Title: Uncharacterized protein C29A10.17 (SPBC29A10.17) in Schizosaccharomyces pombe

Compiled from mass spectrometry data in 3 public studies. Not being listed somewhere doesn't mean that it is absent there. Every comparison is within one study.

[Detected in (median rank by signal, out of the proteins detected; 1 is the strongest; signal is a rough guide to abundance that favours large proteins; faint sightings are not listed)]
  cultured cells; rank 2000 of 3600 (1 study)

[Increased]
  phosphate-free medium for 12 h vs before starvation — Schizosaccharomyces pombe whole-cell lysates — 1.4x
  phosphate-free medium for 24 h vs before starvation — Schizosaccharomyces pombe whole-cell lysates — 1.6x

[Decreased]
  thiamine (5 h, slp1 repression) vs 0 h — fission yeast p41-nmt1:slp1 cells grown in EMM — 1.6x (n=4)
  thiamine (6 h, slp1 repression) vs 0 h — fission yeast p41-nmt1:slp1 cells grown in EMM — 1.7x (n=4)